Title: ANAPC2 (Anaphase-promoting complex subunit 2) in Gallus gallus

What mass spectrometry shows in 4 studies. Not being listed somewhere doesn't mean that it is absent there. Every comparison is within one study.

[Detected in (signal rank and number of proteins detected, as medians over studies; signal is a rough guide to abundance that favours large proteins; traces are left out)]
* DT40 cells  rank 2400 of 5100 (2 studies, 2300 to 2500)
* midbrain  rank 3700 of 5800 (1 study)

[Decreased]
* day 15 vs day 1 of chondrogenic culture, in chondrogenic micromass cultures from chicken embryonic limb bud chondroprogenitor cells: 2x (n=3)